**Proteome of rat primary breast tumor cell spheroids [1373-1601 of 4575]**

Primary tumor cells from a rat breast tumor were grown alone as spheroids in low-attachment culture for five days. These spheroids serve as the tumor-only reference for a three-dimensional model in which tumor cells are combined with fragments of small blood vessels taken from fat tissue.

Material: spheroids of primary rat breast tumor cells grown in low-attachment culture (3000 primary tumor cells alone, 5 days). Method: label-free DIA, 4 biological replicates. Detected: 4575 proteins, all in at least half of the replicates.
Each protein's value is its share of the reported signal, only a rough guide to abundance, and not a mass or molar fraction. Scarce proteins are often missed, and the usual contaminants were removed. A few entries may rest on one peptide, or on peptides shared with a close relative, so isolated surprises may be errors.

| symbol | protein name | abundance (ppm) | seen in |
| --- | --- | --- | --- |
| Gstt3 | glutathione transferase | 98 | 4/4 |
| Bub3 | BUB3 mitotic checkpoint protein | 98 | 4/4 |
| Gorasp2 | Golgi reassembly-stacking protein 2 | 98 | 4/4 |
| Sephs1 | selenide, water dikinase | 98 | 4/4 |
| Tmem167a | Protein kish | 98 | 4/4 |
| Hdac2 | Histone deacetylase 2 | 98 | 4/4 |
| Acad9 | Complex I assembly factor ACAD9, mitochondrial | 98 | 4/4 |
| Tiprl | TIP41-like protein | 98 | 4/4 |
| Lmcd1 | LIM and cysteine-rich domains 1 | 98 | 3/4 |
| Mlec | Malectin | 97 | 4/4 |
| Snrpf | Sm protein F | 97 | 4/4 |
| Pfkm | ATP-dependent 6-phosphofructokinase, muscle type | 97 | 4/4 |
| Trim28 | Transcription intermediary factor 1-beta | 97 | 4/4 |
| Serbp1 | SERPINE1 mRNA-binding protein 1 | 97 | 4/4 |
| Eif3m | Eukaryotic translation initiation factor 3 subunit M | 97 | 4/4 |
| Ipo7 | Importin 7 | 97 | 4/4 |
| Magoh | Protein mago nashi homolog | 97 | 4/4 |
| Enah | ENAH, actin regulator | 96 | 4/4 |
| Ctps1 | CTP synthase | 96 | 4/4 |
| Ncam1 | Neural cell adhesion molecule 1 | 96 | 4/4 |
| Mfge8 | Lactadherin | 96 | 4/4 |
| Coa3 | Cytochrome c oxidase assembly factor 3 | 96 | 4/4 |
| Pcyt1a | Choline-phosphate cytidylyltransferase A | 96 | 4/4 |
| Trpv2 | Transient receptor potential cation channel subfamily V member 2 | 96 | 4/4 |
| Tmpo | Lamina-associated polypeptide 2, isoform beta | 96 | 4/4 |
| Nagk | N-acetyl-D-glucosamine kinase | 96 | 4/4 |
| Myo1b | Unconventional myosin-Ib | 96 | 4/4 |
| Rhog | Ras homolog family member G | 96 | 4/4 |
| Pfas | phosphoribosylformylglycinamidine synthase | 96 | 4/4 |
| Gnas | Guanine nucleotide-binding protein G(s) subunit alpha isoforms XLas | 96 | 4/4 |
| Alad | Delta-aminolevulinic acid dehydratase | 96 | 4/4 |
| Dnmt1 | DNA (cytosine-5)-methyltransferase 1 | 96 | 3/4 |
| Nudcd1 | NudC domain-containing protein 1 | 96 | 4/4 |
| Hsd17b4 | Peroxisomal multifunctional enzyme type 2 | 96 | 4/4 |
| Pdxk | Pyridoxal kinase | 96 | 4/4 |
| Ptgfrn | Prostaglandin F2 receptor negative regulator | 95 | 4/4 |
| Stk25 | Serine/threonine kinase 25 | 95 | 3/4 |
| Cdk5rap3 | CDK5 regulatory subunit-associated protein 3 | 95 | 4/4 |
| P3h1 | Prolyl 3-hydroxylase 1 | 95 | 4/4 |
| Klc1 | Kinesin light chain 1 | 95 | 4/4 |
| Fyco1 | FYVE and coiled-coil domain autophagy adaptor 1 | 95 | 4/4 |
| Tes | Testin | 95 | 4/4 |
| Bdh2 | Dehydrogenase/reductase SDR family member 6 | 95 | 4/4 |
| Mmut | Methylmalonyl-CoA mutase, mitochondrial | 95 | 4/4 |
| Nipsnap2 | Glioblastoma amplified sequence | 94 | 4/4 |
| Iars2 | isoleucine--tRNA ligase | 94 | 4/4 |
| Rala | Ras-related protein Ral-A | 94 | 4/4 |
| Plod3 | Multifunctional procollagen lysine hydroxylase and glycosyltransferase LH3 | 94 | 4/4 |
| Eif4a2 | Eukaryotic initiation factor 4A-II | 94 | 4/4 |
| Dhx15 | RNA helicase | 94 | 4/4 |
| Dnajc7 | DnaJ heat shock protein family (Hsp40) member C7 | 94 | 4/4 |
| Akap2 | A-kinase anchor protein 2 | 94 | 4/4 |
| Ccdc47 | PAT complex subunit CCDC47 | 93 | 4/4 |
| Cmtm3 | CKLF-like MARVEL transmembrane domain containing 3 | 93 | 4/4 |
| Pgm2 | phosphoglucomutase (alpha-D-glucose-1,6-bisphosphate-dependent) | 93 | 4/4 |
| Gng12 | Guanine nucleotide-binding protein subunit gamma | 93 | 4/4 |
| Ifi30 | Gamma-interferon-inducible lysosomal thiol reductase | 93 | 4/4 |
| Fdxr | NADPH:adrenodoxin oxidoreductase, mitochondrial | 93 | 4/4 |
| Pcnp | PEST proteolytic signal-containing nuclear protein | 93 | 4/4 |
| Inpp5f | Inositol polyphosphate-5-phosphatase F | 93 | 3/4 |
| Hdlbp | Vigilin | 93 | 4/4 |
| Prep | Prolyl endopeptidase | 93 | 4/4 |
| Cops4 | COP9 signalosome complex subunit 4 | 93 | 4/4 |
| Edf1 | Endothelial differentiation-related factor 1 | 92 | 4/4 |
| Timm44 | Mitochondrial import inner membrane translocase subunit TIM44 | 92 | 4/4 |
| Atp6v1d | V-type proton ATPase subunit D | 92 | 4/4 |
| Sf3a1 | Splicing factor 3a, subunit 1 | 92 | 4/4 |
| Tomm34 | Mitochondrial import receptor subunit TOM34 | 92 | 4/4 |
| Ugp2 | UTP--glucose-1-phosphate uridylyltransferase | 92 | 4/4 |
| Ythdf3 | YTH domain-containing family protein | 92 | 4/4 |
| Metap2 | Methionine aminopeptidase 2 | 92 | 4/4 |
| M6pr | Cation-dependent mannose-6-phosphate receptor | 92 | 4/4 |
| Eif1a | Eukaryotic translation initiation factor 1A | 92 | 4/4 |
| Mob1a | MOB kinase activator 1A | 92 | 4/4 |
| Ca5b | Carbonic anhydrase 5B, mitochondrial | 92 | 4/4 |
| Stam | Signal transducing adaptor molecule | 91 | 4/4 |
| Cbx5 | Chromobox 5 | 91 | 4/4 |
| Abr | Active breakpoint cluster region-related protein | 91 | 4/4 |
| Nfkb2 | Nuclear factor kappa B subunit 2 | 91 | 4/4 |
| AABR07006081.1 | Golgi apparatus membrane protein TVP23 homolog | 91 | 2/4 |
| Armcx3 | Armadillo repeat-containing X-linked protein 3 | 91 | 4/4 |
| Rida | 2-iminobutanoate/2-iminopropanoate deaminase | 91 | 4/4 |
| Mogs | Mannosyl-oligosaccharide glucosidase | 91 | 4/4 |
| Chmp4b | Charged multivesicular body protein 4B | 91 | 4/4 |
| Ddi2 | DNA damage inducible 1 homolog 2 | 91 | 4/4 |
| Tmed4 | Transmembrane p24 trafficking protein 4 | 91 | 4/4 |
| Adprh | ADP-ribosylhydrolase ARH1 | 91 | 4/4 |
| Nipsnap1 | Nipsnap homolog 1 | 90 | 4/4 |
| Pdk3 | Protein-serine/threonine kinase | 90 | 4/4 |
| Swi5 | DNA repair protein SWI5 homolog | 90 | 4/4 |
| Ykt6 | Synaptobrevin homolog YKT6 | 90 | 4/4 |
| Galns | N-acetylgalactosamine-6-sulfatase | 90 | 4/4 |
| Pdcl3 | Phosducin-like protein 3 | 90 | 4/4 |
| Sppl2a | Signal peptide peptidase-like 2A | 90 | 4/4 |
| Map1a | Microtubule-associated protein 1A | 90 | 4/4 |
| Chordc1 | Cysteine and histidine-rich domain-containing protein 1 | 90 | 4/4 |
| Antxr1 | Anthrax toxin receptor 1 | 90 | 4/4 |
| Mmp2 | 72 kDa type IV collagenase | 89 | 4/4 |
| Cops6 | COP9 signalosome complex subunit 6 | 89 | 4/4 |
| Clk2 | Secretory carrier-associated membrane protein | 89 | 4/4 |
| Atp6v1f | V-type proton ATPase subunit F | 89 | 4/4 |
| Fstl1 | Follistatin-related protein 1 | 89 | 4/4 |
| RT1-A1 | RT1 class Ia, locus A1 | 89 | 4/4 |
| Pon2 | Serum paraoxonase/arylesterase 2 | 89 | 4/4 |
| Srprb | Signal recognition particle receptor subunit beta | 89 | 4/4 |
| Apmap | Adipocyte plasma membrane-associated protein | 89 | 4/4 |
| Patl1 | Protein PAT1 homolog 1 | 89 | 4/4 |
| Nudt9 | ADP-ribose pyrophosphatase, mitochondrial | 89 | 4/4 |
| Slc39a7 | Zinc transporter SLC39A7 | 89 | 4/4 |
| Tbc1d15 | TBC1 domain family, member 15 | 88 | 4/4 |
| Pla2g15 | Lysosomal phospholipase A and acyltransferase | 88 | 4/4 |
| Dnajc5 | DnaJ homolog subfamily C member 5 | 88 | 4/4 |
| Map7d1 | MAP7 domain-containing protein 1 | 88 | 3/4 |
| Gls | Glutaminase kidney isoform, mitochondrial | 88 | 4/4 |
| Steap3 | Metalloreductase STEAP3 | 88 | 4/4 |
| Scamp1 | Secretory carrier-associated membrane protein 1 | 88 | 4/4 |
| Pabpc4 | Polyadenylate-binding protein | 88 | 4/4 |
| Bag3 | BAG cochaperone 3 | 88 | 4/4 |
| Ncln | BOS complex subunit NCLN | 88 | 4/4 |
| Crtap | Cartilage associated protein-like 1 | 88 | 4/4 |
| Map1s | Microtubule-associated protein 1S | 87 | 4/4 |
| Tspan6 | Tetraspanin | 87 | 4/4 |
| Taf15 | TATA-box binding protein associated factor 15 | 87 | 4/4 |
| Mapk14 | Mitogen-activated protein kinase 14 | 87 | 4/4 |
| Pitpnb | Phosphatidylinositol transfer protein beta isoform | 87 | 4/4 |
| Lsm7 | LSM7 homolog, U6 small nuclear RNA and mRNA degradation associated | 87 | 4/4 |
| Acp6 | Acid phosphatase 6, lysophosphatidic | 87 | 4/4 |
| Ano10 | Anoctamin | 87 | 4/4 |
| Snrpd1 | Small nuclear ribonucleoprotein Sm D1 | 87 | 4/4 |
| Cnih4 | Cornichon family AMPA receptor auxiliary protein 4 | 87 | 4/4 |
| Sf1 | Splicing factor 1 | 87 | 4/4 |
| Gart | Trifunctional purine biosynthetic protein adenosine-3 | 87 | 4/4 |
| Clip2 | CAP-Gly domain-containing linker protein 2 | 86 | 4/4 |
| Cpne1 | Copine-1 | 86 | 4/4 |
| Lamc1 | Laminin subunit gamma 1 | 86 | 4/4 |
| Lamtor2 | Late endosomal/lysosomal adaptor, MAPK and MTOR activator 2 | 86 | 4/4 |
| Abcc5 | ATP-binding cassette sub-family C member 5 | 86 | 4/4 |
| Rasa1 | Ras GTPase-activating protein 1 | 86 | 4/4 |
| Oxct1 | Succinyl-CoA:3-ketoacid coenzyme A transferase 1, mitochondrial | 86 | 4/4 |
| Opa1 | Dynamin-like GTPase OPA1, mitochondrial | 86 | 4/4 |
| Srp9 | Signal recognition particle 9 kDa protein | 86 | 4/4 |
| ENSRNOG00000070329 | Perilipin | 85 | 4/4 |
| Fabp3 | Fatty acid-binding protein, heart | 85 | 4/4 |
| Ubxn4 | UBX domain-containing protein 4 | 85 | 4/4 |
| Acss2 | propionate--CoA ligase | 85 | 4/4 |
| Tgfbi | Transforming growth factor, beta induced | 85 | 4/4 |
| Commd3 | COMM domain-containing protein 3 | 85 | 4/4 |
| Mtarc2 | Mitochondrial amidoxime reducing component 2 | 85 | 4/4 |
| Fndc3b | Fibronectin type III domain containing 3B | 85 | 4/4 |
| AABR07060872.1 | Ig-like domain-containing protein | 85 | 2/4 |
| Hnrnph1 | Heterogeneous nuclear ribonucleoprotein H | 85 | 4/4 |
| Lamtor3 | Ragulator complex protein LAMTOR3 | 85 | 4/4 |
| Ap1m1 | AP-1 complex subunit mu-1 | 85 | 4/4 |
| Brat1 | BRCA1-associated ATM activator 1 | 84 | 4/4 |
| Col1a1 | Collagen alpha-1(I) chain | 84 | 4/4 |
| Hgs | Hepatocyte growth factor-regulated tyrosine kinase substrate | 84 | 4/4 |
| Ckap5 | Cytoskeleton associated protein 5 | 84 | 4/4 |
| Emc8 | ER membrane protein complex subunit 8 | 84 | 4/4 |
| Slc25a12 | Electrogenic aspartate/glutamate antiporter SLC25A12, mitochondrial | 84 | 4/4 |
| Cspg4 | Chondroitin sulfate proteoglycan 4 | 84 | 4/4 |
| Pofut2 | GDP-fucose protein O-fucosyltransferase 2 | 84 | 4/4 |
| Lsm8 | U6 snRNA-associated Sm-like protein LSm8 | 84 | 4/4 |
| Acat2 | Acetyl-CoA acetyltransferase, cytosolic | 84 | 4/4 |
| Ptpa | Serine/threonine-protein phosphatase 2A activator | 84 | 4/4 |
| Bpnt1 | 3'(2'),5'-bisphosphate nucleotidase 1 | 84 | 4/4 |
| Snx9 | Sorting nexin 9 | 83 | 4/4 |
| Ctbp1 | C-terminal-binding protein 1 | 83 | 4/4 |
| Aifm2 | Apoptosis inducing factor, mitochondria associated 2 | 83 | 4/4 |
| Bzw1 | eIF5-mimic protein 2 | 83 | 4/4 |
| Tmed3 | Transmembrane emp24 domain-containing protein 3 | 83 | 4/4 |
| Retsat | All-trans-retinol 13,14-reductase | 83 | 4/4 |
| Bax | Apoptosis regulator BAX | 83 | 4/4 |
| Slc2a1 | Solute carrier family 2, facilitated glucose transporter member 1 | 83 | 4/4 |
| Pcolce | Procollagen C-endopeptidase enhancer 1 | 83 | 4/4 |
| Map1b | Microtubule-associated protein 1B | 83 | 4/4 |
| Ap1g1 | AP-1 complex subunit gamma | 82 | 4/4 |
| Srp54 | Signal recognition particle subunit SRP54 | 82 | 4/4 |
| Tmx4 | Thioredoxin-related transmembrane protein 4 | 82 | 4/4 |
| Ppil1 | Peptidyl-prolyl cis-trans isomerase | 82 | 4/4 |
| Faf2 | FAS-associated factor 2 | 82 | 4/4 |
| Ppie | Peptidyl-prolyl cis-trans isomerase E | 82 | 4/4 |
| Poglut1 | Protein O-glucosyltransferase 1 | 82 | 4/4 |
| Spag9 | Sperm associated antigen 9 | 82 | 4/4 |
| Timm8b | Mitochondrial import inner membrane translocase subunit Tim8 B | 82 | 4/4 |
| Tor1aip1 | Torsin-1A-interacting protein 1 | 82 | 4/4 |
| Fkbp8 | Peptidyl-prolyl cis-trans isomerase FKBP8 | 82 | 4/4 |
| Col4a1 | Collagen type IV alpha 1 chain | 82 | 4/4 |
| Nt5c | 5', 3'-nucleotidase, cytosolic | 81 | 4/4 |
| Rab9a | Ras-related protein Rab-9A | 81 | 4/4 |
| Dbt | Dihydrolipoamide acetyltransferase component of pyruvate dehydrogenase complex | 81 | 4/4 |
| Abhd14b | Putative protein-lysine deacylase ABHD14B | 81 | 4/4 |
| Cul3 | Cullin-3 | 81 | 4/4 |
| Lypla2 | Acyl-protein thioesterase 2 | 81 | 4/4 |
| Rraga | Ras-related GTP-binding protein A | 81 | 4/4 |
| Mrpl38 | Large ribosomal subunit protein mL38 | 81 | 4/4 |
| Alg2 | Alpha-1,3/1,6-mannosyltransferase ALG2 | 81 | 4/4 |
| Adsl | Adenylosuccinate lyase | 81 | 4/4 |
| AABR07062753.1 | Proteasome activator PA28 N-terminal domain-containing protein | 81 | 4/4 |
| Diaph1 | Protein diaphanous homolog 1 | 81 | 4/4 |
| Gbp2 | Guanylate-binding protein 2 | 81 | 4/4 |
| Gosr2 | Golgi SNAP receptor complex member 2 | 81 | 4/4 |
| Samm50 | Sorting and assembly machinery component 50 homolog | 81 | 4/4 |
| Gstk1 | Glutathione S-transferase kappa 1 | 80 | 4/4 |
| Txn2 | Thioredoxin, mitochondrial | 80 | 4/4 |
| Git1 | ARF GTPase-activating protein GIT1 | 80 | 4/4 |
| Kpna3 | Importin subunit alpha | 80 | 4/4 |
| Cdipt | CDP-diacylglycerol--inositol 3-phosphatidyltransferase | 80 | 4/4 |
| Mccc1 | Methylcrotonoyl-CoA carboxylase subunit alpha, mitochondrial | 80 | 4/4 |
| Pgpep1 | Pyroglutamyl-peptidase 1 | 80 | 4/4 |
| Gnaq | Guanine nucleotide-binding protein G(q) subunit alpha | 80 | 4/4 |
| Pigk | GPI-anchor transamidase | 80 | 4/4 |
| Vps35l | VPS35 endosomal protein-sorting factor-like | 80 | 4/4 |
| Acbd3 | Golgi resident protein GCP60 | 80 | 4/4 |
| Agps | Alkyldihydroxyacetonephosphate synthase, peroxisomal | 80 | 4/4 |
| Birc6 | Baculoviral IAP repeat-containing 6 | 79 | 4/4 |
| Ano6 | Anoctamin | 79 | 4/4 |
| Abhd6 | Monoacylglycerol lipase ABHD6 | 79 | 4/4 |
| Nmes1 | Normal mucosa of esophagus-specific gene 1 protein | 79 | 4/4 |
| Fhl2 | Four and a half LIM domains protein 2 | 79 | 4/4 |
| Stx12 | Syntaxin-12 | 79 | 4/4 |
| Prps1 | Ribose-phosphate pyrophosphokinase 1 | 79 | 4/4 |
| Mvd | Diphosphomevalonate decarboxylase | 79 | 4/4 |
| Agpat1 | 1-acyl-sn-glycerol-3-phosphate acyltransferase | 79 | 4/4 |
| Cybc1 | Cytochrome b-245 chaperone 1 | 79 | 4/4 |
| Sbds | Ribosome maturation protein SBDS | 79 | 4/4 |
| Wnt5a | Protein Wnt-5a | 79 | 4/4 |
| Vma21 | Vacuolar ATPase assembly integral membrane protein VMA21 | 79 | 4/4 |
| Dpy30 | Protein dpy-30 homolog | 78 | 4/4 |
| Tap2 | Antigen peptide transporter 2 | 78 | 4/4 |